Title: Bos taurus MRPS28 Small ribosomal subunit protein bS1m

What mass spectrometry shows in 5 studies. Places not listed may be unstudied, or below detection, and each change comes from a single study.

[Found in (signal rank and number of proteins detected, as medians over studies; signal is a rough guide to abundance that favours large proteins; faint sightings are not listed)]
soft palate epithelial cells (Bos taurus with Foot-and-mouth disease virus) [no. 840 of 2400 (1 study)]
granulosa cells [no. 1500 of 4100 (1 study)]
myoblasts [no. 2200 of 4800 (1 study)]
kidney [no. 3000 of 5200 (1 study)]

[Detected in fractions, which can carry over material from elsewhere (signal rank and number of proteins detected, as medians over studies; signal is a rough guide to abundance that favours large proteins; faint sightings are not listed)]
heart, mitochondria [no. 820 of 3500 (1 study)]